Higd2a (HIG1 domain family member 2A), Mus musculus [Q9CQJ1]

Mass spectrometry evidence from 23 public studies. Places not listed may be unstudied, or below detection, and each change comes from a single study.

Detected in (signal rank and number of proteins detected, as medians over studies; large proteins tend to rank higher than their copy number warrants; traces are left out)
- heart infarct border zone	no. 1200 of 2900 (1 study)
- Purkinje cells	no. 1400 of 2600 (1 study)
- intestinal organoids	no. 2400 of 4600 (1 study)
- intestinal epithelial cells	no. 3200 of 7300 (1 study)
- GT1-7 cells	no. 2600 of 4200 (1 study)
- heart left ventricle	no. 2600 of 4200 (1 study)
- right ventricle	no. 2900 of 5100 (1 study)
- dentate gyrus	no. 2800 of 4700 (1 study)
- BV-2 cells	no. 3800 of 8100 (1 study)
- colon	no. 4400 of 9400 (2 studies, 4300 to 4500)
- liver	no. 3800 of 6200 (2 studies, 2600 to 5000)
- embryonic stem cells	no. 4000 of 6800 (3 studies, 690 to 5400)
- right atrium	no. 3800 of 5500 (1 study)

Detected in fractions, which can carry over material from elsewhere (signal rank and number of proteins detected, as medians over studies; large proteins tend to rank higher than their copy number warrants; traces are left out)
- heart, mitochondria	no. 270 of 1200 (2 studies, 240 to 310)
- heart, membranes	no. 520 of 2700 (1 study)

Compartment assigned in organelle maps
- mitochondrion	liver

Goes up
- zygotene vs leptotene spermatocytes — sorted male germ cells from mouse testis — 2.5-fold (n=3)
- early diplotene vs late pachytene spermatocytes — sorted male germ cells from mouse testis — 6.6-fold (n=3)
- cold (5 °C) vs thermoneutral (30 °C), 3 weeks — subcutaneous white adipose tissue of male C57BL/6J mice — 2-fold (n=5)

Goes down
- postnatal day 5 vs day 2 — oocytes isolated from mouse ovaries — quantified only in P2 (n=6)
- treated vs untreated — proximal colon of mice — 1.5-fold (n=8)
- round spermatids vs late diplotene spermatocytes — sorted male germ cells from mouse testis — 4.2-fold (n=3)